## E3 ubiquitin-protein ligase RING1 (RING1), Bos taurus [A8E4N5]

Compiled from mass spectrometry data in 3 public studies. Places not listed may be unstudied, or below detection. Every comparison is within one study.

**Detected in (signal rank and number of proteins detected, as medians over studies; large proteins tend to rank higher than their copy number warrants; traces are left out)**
* testis	no. 2300 of 4400 (1 study)
* anterior pituitary	no. 2300 of 3800 (1 study)

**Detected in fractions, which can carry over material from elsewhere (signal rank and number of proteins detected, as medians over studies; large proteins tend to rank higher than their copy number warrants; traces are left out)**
* endometrium, decellularized extracellular matrix	no. 470 of 1900 (1 study)

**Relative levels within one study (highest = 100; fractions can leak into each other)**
* endometrium decellularized extracellular matrix 100, oviduct decellularized extracellular matrix 40, ovarian cortex decellularized extracellular matrix 40, ovarian medulla decellularized extracellular matrix 38

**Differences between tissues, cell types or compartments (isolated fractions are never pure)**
* Bos taurus decellularized extracellular matrix | endometrium vs oviduct | 2.4x higher (n=10)